Title: NRAS protein (NRAS), Bos taurus

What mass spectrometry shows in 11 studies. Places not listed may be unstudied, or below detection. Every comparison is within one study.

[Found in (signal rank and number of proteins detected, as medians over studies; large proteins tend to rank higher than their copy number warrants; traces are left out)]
* arcuate nucleus — no. 1400 of 4300 (1 study)
* rumen epithelium — no. 1200 of 3000 (1 study)
* Brie cheese (microbial community with Bos taurus) — no. 920 of 1400 (1 study)
* endometrial epithelial cells — no. 1100 of 1700 (1 study)
* blastocyst — no. 1400 of 2000 (1 study)
* testis — no. 2200 of 4400 (1 study)
* kidney — no. 2500 of 5200 (1 study)
* submandibular gland — no. 2000 of 3100 (1 study)
* myoblasts — no. 2800 of 4800 (1 study)

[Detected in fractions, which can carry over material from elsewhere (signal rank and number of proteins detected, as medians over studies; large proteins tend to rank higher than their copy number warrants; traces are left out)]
* blood serum, filter-retained particles — no. 230 of 1100 (1 study)

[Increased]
* primary bovine myoblast lines derived from skeletal muscle and expanded in culture; conventional differentiation medium vs undifferentiated myoblasts in myoblast medium: 2.5-fold (n=2)

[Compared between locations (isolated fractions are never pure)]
* insoluble fraction of lens cortex fiber cells from bovine lenses; outer cortex region 1 vs outer cortex region 2: 2-fold lower (n=4)